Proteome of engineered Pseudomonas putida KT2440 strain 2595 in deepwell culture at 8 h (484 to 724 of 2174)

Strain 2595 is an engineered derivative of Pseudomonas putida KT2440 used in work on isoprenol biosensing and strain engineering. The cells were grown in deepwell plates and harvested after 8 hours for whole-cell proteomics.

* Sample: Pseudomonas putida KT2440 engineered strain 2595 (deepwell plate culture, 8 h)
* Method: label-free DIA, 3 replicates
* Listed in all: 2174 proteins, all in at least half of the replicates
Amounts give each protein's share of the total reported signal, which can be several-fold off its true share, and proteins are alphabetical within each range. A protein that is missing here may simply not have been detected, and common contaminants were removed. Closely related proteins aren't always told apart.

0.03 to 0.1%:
gene_name	name
algC	Phosphomannomutase/phosphoglucomutase
algP	Alginate regulatory protein AlgP
amn	AMP nucleosidase
anr	Transcriptional regulator Anr
argF	Ornithine carbamoyltransferase
argJ	Arginine biosynthesis bifunctional protein ArgJ
aroB	3-dehydroquinate synthase
aroC	Chorismate synthase
arsC-1	Arsenate reductase
aspA	Aspartate ammonia-lyase
atpE	ATP synthase subunit c
cmk	Cytidylate kinase
cobW	Cobalamin biosynthesis protein CobW
csuC	Type 1 pili usher pathway chaperone CsuC
cyoA	Cytochrome o ubiquinol oxidase, subunit II
cyoB	Cytochrome o ubiquinol oxidase, subunit I
cysH	Phosphoadenosine phosphosulfate reductase
dxs	1-deoxy-D-xylulose-5-phosphate synthase
eco	Ecotin
elbB	Enhancing lycopene biosynthesis protein 2
fadB	Fatty acid oxidation complex subunit alpha
fadD	Long-chain-fatty-acid-CoA ligase
ffh	Signal recognition particle protein
fklB-1	Peptidyl-prolyl cis-trans isomerase
folD2	Bifunctional protein FolD 2
ftsY	Signal recognition particle receptor FtsY
glmM	Phosphoglucosamine mutase
glnE	Bifunctional glutamine synthetase adenylyltransferase/adenylyl-removing enzyme
gnd	6-phosphogluconate dehydrogenase
gor	Glutathione reductase
gshB	Glutathione synthetase
hisC	Histidinol-phosphate aminotransferase
hscA	Chaperone protein HscA homolog
iscU	Iron-sulfur cluster assembly scaffold protein IscU
ligA	DNA ligase
lipA	Lipoyl synthase
lon-1	Lon protease
lysA-2	Diaminopimelate decarboxylase
metH	5-methyltetrahydrofolate--homocysteine methyltransferase
metZ	O-succinylhomoserine sulfhydrylase
mfd	Transcription-repair-coupling factor
mmsA-1	Methylmalonate-semialdehyde dehydrogenase
mupP	N-acetylmuramic acid 6-phosphate phosphatase
obg	GTPase Obg
opgG	Glucans biosynthesis protein G
oprH	Outer membrane protein H1
parB	Probable chromosome-partitioning protein ParB
parC	DNA topoisomerase 4 subunit A
pcaB	3-carboxy-cis,cis-muconate cycloisomerase
pfrA	Transcriptional regulator PfrA
polA	DNA polymerase I
potG	Polyamine-transporting ATPase
ppnP	Pyrimidine/purine nucleoside phosphorylase
PP_0018	TIGR04255 family protein
PP_0541	Acetyltransferase, GNAT family
PP_0592	Oxidoreductase, short chain dehydrogenase/reductase family
PP_0750	Aminopeptidase
PP_0858	Aminotransferase, class I
PP_0859	Carbon-nitrogen hydrolase family protein
PP_1016	Sugar ABC transporter, permease protein
PP_1068	Amino acid ABC transporter, ATP-binding protein
PP_1111	Synthetase, putative
PP_1157	Acetolactate synthase, catabolic, putative
PP_1246	Conserved domain protein
PP_1309	Z-ring associated protein G
PP_1314	Oxidoreductase, aldo/keto reductase family
PP_1488	Methyl-accepting chemotaxis transducer
PP_1502	OmpA family protein
PP_1752	Polyphosphate kinase-2-related domain-containing protein
PP_1816	Alcohol dehydrogenase, zinc-containing
PP_1826	Hydrolase, isochorismatase family
PP_2105	DUF883 domain-containing protein
PP_2310	Methyl-accepting chemotaxis transducer
PP_2337	Aconitate isomerase
PP_2364	Peptidase M14 domain-containing protein
PP_2867	Pyridine nucleotide-disulphide oxidoreductase family protein
PP_3108	Rhs-related protein
PP_3122	CoA-transferase, subunit A, putative
PP_3123	CoA-transferase, subunit B, putative
PP_3145	DUF3313 domain-containing protein
PP_3234	Heat shock protein, HSP20 family
PP_3383	Gluconate dehydrogenase, putative
PP_3431	ThiJ/PfpI family protein
PP_3558	Amino acid transporter, periplasmic amino acid-binding protein, putative
PP_3578	Phosphoglucomutase, alpha-D-glucose phosphate-specific
PP_3720	NAD(P)H quinone oxidoreductase, putative
PP_3957	Choline/carnitine/betaine transporter family protein
PP_4054	DUF2934 domain-containing protein
PP_4059	Trehalose synthase, putative
PP_4305	Periplasmic thiosulfate-binding protein
PP_4532	ATP-dependent RNA helicase, DEAD box family
PP_4545	3-oxoacyl-(Acyl-carrier-protein) synthase III, putative
PP_4573	ATPase, AAA family
PP_4798	Membrane-bound lytic murein transglycosylase, putative
PP_4862	Oxidoreductase, short chain dehydrogenase/reductase family
PP_4959	Sensory box protein/response regulator
PP_5232	Transcriptional regulator SutA RNAP-binding domain-containing protein
PP_5309	Transcriptional regulator, LysR family
PP_5311	Signal transduction protein
ptxS	HTH-type transcriptional regulator PtxS
purE	N5-carboxyaminoimidazole ribonucleotide mutase
purU-2	Formyltetrahydrofolate deformylase
putA	Bifunctional protein PutA
pyrC	Dihydroorotase
pyrR	Transcriptional regulator PyrR
quiC1	3-dehydroshikimate dehydratase
rpmI	Large ribosomal subunit protein bL35
rpoZ	DNA-directed RNA polymerase subunit omega
sdhC	Succinate dehydrogenase, cytochrome b556 subunit
secB	Protein-export protein SecB
selB	Selenocysteine-specific translation elongation factor
slyD	Peptidyl-prolyl cis-trans isomerase
tgt	Queuine tRNA-ribosyltransferase
thiG	Thiazole synthase
uvrA	UvrABC system protein A
yajC	Preprotein translocase, YajC subunit
ycgR	Flagellar brake protein YcgR
yidC	Membrane protein insertase YidC

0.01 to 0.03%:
gene	description
acdA	Acyl-CoA dehydrogenase
bamD	Outer membrane protein assembly factor BamD
bfr	Ferroxidase
cafA	Cytoplasmic axial filament protein
cheB1	Protein-glutamate methylesterase/protein-glutamine glutaminase of group 1 operon
cspD	Cold-shock protein CspD
dcd	dCTP deaminase
ddlB	D-alanine--D-alanine ligase B
der	GTPase Der
fdhE	Protein FdhE homolog
fruB	Phosphotransferase system, fructose-specific EI/HPr/EIIA components
fusB	Elongation factor G 2
gcvH2	Glycine cleavage system H protein 2
gcvP2	Glycine dehydrogenase (decarboxylating) 2
gcvT	Aminomethyltransferase
glgE	Alpha-1,4-glucan:maltose-1-phosphate maltosyltransferase
glmS	Glutamine--fructose-6-phosphate aminotransferase [isomerizing]
gltR-2	DNA-binding response regulator GltR
gpsA	Glycerol-3-phosphate dehydrogenase [NAD(P)+]
hemE	Uroporphyrinogen decarboxylase
hisB	Imidazoleglycerol-phosphate dehydratase
hisH	Imidazole glycerol phosphate synthase subunit HisH
hldE	Bifunctional protein HldE
hpd	4-hydroxyphenylpyruvate dioxygenase
hrpA	ATP-dependent helicase HrpA
infA	Translation initiation factor IF-1
ispH	4-hydroxy-3-methylbut-2-enyl diphosphate reductase
kdsA1	2-dehydro-3-deoxyphosphooctonate aldolase 1
malQ	4-alpha-glucanotransferase
mcpS	Methyl-accepting chemotaxis protein McpS
mexD	Multidrug efflux RND transporter MexD
mmsA-2	Methylmalonate semialdehyde dehydrogenase
mnmG	tRNA uridine 5-carboxymethylaminomethyl modification enzyme MnmG
mqo2	Probable malate:quinone oxidoreductase 2
murF	UDP-N-acetylmuramoyl-tripeptide--D-alanyl-D-alanine ligase
mutS	DNA mismatch repair protein MutS
nadC	Nicotinate-nucleotide pyrophosphorylase
nspC	Carboxynorspermidine/carboxyspermidine decarboxylase
nuoI	NADH-quinone oxidoreductase subunit I
ompR-1	DNA-binding response regulator OmpR
pcaD	3-oxoadipate enol-lactone hydrolase
pcaH	Protocatechuate 3,4-dioxygenase, beta subunit
petB	Cytochrome b
pheA	Chorismate mutase/prephenate dehydratase
pip	Proline iminopeptidase
potF-1	Putrescine ABC transporter, periplasmic putrescine-binding protein
ppc	Phosphoenolpyruvate carboxylase
PP_0017	Transcriptional regulator MvaT, P16 subunit, putative
PP_0112	ABC transporter, periplasmic binding protein, putative
PP_0127	Thiol:disulfide interchange protein
PP_0181	TIGR02647 family protein
PP_0245	S1 RNA binding domain protein
PP_0296	Glycine betaine/L-proline ABC transporter, periplasmic binding protein
PP_0490	Formate dehydrogenase, iron-sulfur subunit
PP_0581	3-oxoacyl-(Acyl-carrier-protein) reductase
PP_0586	Heavy metal translocating P-type ATPase
PP_0693	Chromosome partitioning protein ParA
PP_0711	Hydrolase, isochorismatase family
PP_0803	Protein secretion ABC efflux system, membrane fusion protein
PP_0824	Phosphate ABC transporter, periplasmic phosphate-binding protein, putative
PP_0864	Ornithine decarboxylase, putative
PP_0868	Glycine betaine/carnitine/choline ABC transporter, ATP-binding protein, putative
PP_0893	ThiJ/PfpI family protein
PP_0909	Imelysin-like domain-containing protein
PP_0953	ABC transporter, ATP-binding protein, putative
PP_0956	Phosphatase, YrbI family
PP_1060	Glutamate synthase, large subunit, putative
PP_1121	OmpA family protein
PP_1230	DUF945 domain-containing protein
PP_1245	SH3b domain-containing protein
PP_1352	Nucleotide-binding protein PP_1352
PP_1372	AAA+ ATPase domain-containing protein
PP_1423	tRNA-modifying protein YgfZ
PP_1616	D-isomer specific 2-hydroxyacid dehydrogenase family protein
PP_1635	DNA-binding response regulator
PP_1720	Alcohol dehydrogenase, zinc-containing
PP_1763	Oxidoreductase, short chain dehydrogenase/reductase family
PP_1845	Enoyl-CoA hydratase/isomerase family protein
PP_1872	Aminotransferase, class I
PP_1876	ATP/GTP-binding protein of the AAA+ family
PP_2152	Glycerophosphoryl diester phosphodiesterase, putative
PP_2189	DUF883 domain-containing protein
PP_2238	Peptidase, M24 family protein
PP_2320	L,D-TPase catalytic domain-containing protein
PP_3019	Carbon-nitrogen hydrolase family protein
PP_3091	ImcF-like family protein
PP_3128	Exopolysaccharide biosynthesis/transport protein, putative
PP_3232	Acetyltransferase, GNAT family
PP_3384	Gluconate 2-dehydrogenase gamma subunit
PP_3622	Isoquinoline 1-oxidoreductase, beta subunit, putative
PP_3693	Transcriptional regulator MvaT, P16 subunit, putative
PP_3786	Aminotransferase
PP_3788	Non-ribosomal peptide synthetase, putative
PP_3988	ATP-binding protein
PP_4315	Phenazine biosynthesis protein, PhzF family
PP_4379	3-oxoacyl-(Acyl-carrier-protein) synthase III
PP_4517	YecA family protein
PP_4620	Fumarylacetoacetase
PP_4639	CobW/P47K family protein
PP_4704	DUF748 domain-containing protein
PP_4867	Branched-chain amino acid ABC transporter, periplasmic amino acid-binding protein
PP_4898	tRNA threonylcarbamoyladenosine biosynthesis protein TsaE
PP_4975	Long-chain acyl-CoA thioester hydrolase family protein
PP_5077	SPOR domain-containing protein
PP_5127	Ribosomal RNA large subunit methyltransferase I
PP_5153	Fumarylacetoacetate hydrolase family protein
pqqC	Pyrroloquinoline-quinone synthase
prfC	Peptide chain release factor 3
proB	Glutamate 5-kinase
proC-2	Pyrroline-5-carboxylate reductase
prpD	2-methylcitrate dehydratase
pyrE	Orotate phosphoribosyltransferase
ribBA-1	3,4-dihydroxy-2-butanone 4-phosphate synthase
rlmL	Ribosomal RNA large subunit methyltransferase K/L
rmd	Oxidoreductase Rmd
rpoN	RNA polymerase sigma-54 factor
rsfS	Ribosomal silencing factor RsfS
speA	Biosynthetic arginine decarboxylase
tpiA	Triosephosphate isomerase
trx-1	Thioredoxin
ttg2C	Toluene tolerance ABC transporter, periplasmic substrate-binding protein
xenB	Xenobiotic reductase B
xpt	Xanthine phosphoribosyltransferase